VIT_18s0001g10040, Leucine-rich repeat-containing N-terminal plant-type domain-containing protein in Vitis vinifera

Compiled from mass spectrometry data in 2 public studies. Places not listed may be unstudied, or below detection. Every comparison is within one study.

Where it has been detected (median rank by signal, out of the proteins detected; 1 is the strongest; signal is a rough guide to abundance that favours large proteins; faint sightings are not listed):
  leaf petiole (Vitis vinifera with Grapevine red blotch virus)  rank 320 of 4000 (1 study)
  leaf petiole  rank 340 of 3900 (1 study)
  berry mesocarp  rank 290 of 1400 (1 study)

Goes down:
  berry mesocarp of Niagara Rosada grapevine | veraison vs pre-veraison | 2.4-fold (n=3)
  berry mesocarp of Niagara Rosada grapevine | post-veraison vs pre-veraison | 4.8-fold (n=3)
  berry mesocarp of Niagara Rosada grapevine | post-veraison vs veraison | 1.8-fold (n=3)